# IFI27 (Interferon alpha-inducible protein 27, mitochondrial), Homo sapiens [P40305]

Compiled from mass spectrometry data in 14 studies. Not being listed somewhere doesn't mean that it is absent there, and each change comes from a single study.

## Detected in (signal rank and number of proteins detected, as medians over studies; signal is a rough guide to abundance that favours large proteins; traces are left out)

- HPAF-II cells; rank 810 of 1900 (1 study)
- pancreatic ductal adenocarcinoma cells; rank 730 of 1400 (1 study)
- skin organoid epidermis; rank 3100 of 7100 (1 study)
- monocyte-derived macrophages; rank 3300 of 5800 (1 study)
- umbilical vein endothelial cells; rank 3700 of 6500 (1 study)
- DKFZ-BT66 cells; rank 3600 of 5700 (1 study)
- DKFZ-BT40 cells; rank 3700 of 5600 (1 study)
- HT-29 cells; rank 5400 of 9400 (2 studies, 4100 to 6800)

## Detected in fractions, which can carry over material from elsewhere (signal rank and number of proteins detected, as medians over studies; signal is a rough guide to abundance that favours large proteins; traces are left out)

- SUM159PT cells, lipid droplets; rank 75 of 620 (1 study)

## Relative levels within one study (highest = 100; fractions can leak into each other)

- HUVEC 100

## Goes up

- interferon gamma vs untreated, in cultured human brain endothelial cells: 3.1-fold (n=3)
- erdafitinib-resistant vs parental, in human JMSU1 bladder cancer cells: quantified only in resistant (n=3)
- 500 nM decitabine vs untreated, in human SKOV3-IP1 ovarian cancer cells: quantified only in decitabine (n=3)

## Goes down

- TBXT-inhibiting DARPin D4 vs control DARPin E3_5, both with non-targeting sgRNA, in human UM-Chor1 chordoma cells expressing Cas9: quantified only in control (n=3)
- TBXT-inhibiting DARPin D4 vs control DARPin E3_5, both with IGFBP3 knockout, in human UM-Chor1 chordoma cells expressing Cas9: 4.5-fold (n=3)

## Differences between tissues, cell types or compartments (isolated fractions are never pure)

- HUVECs vs iPSCs, in Homo sapiens: quantified only in HUVEC (n=3)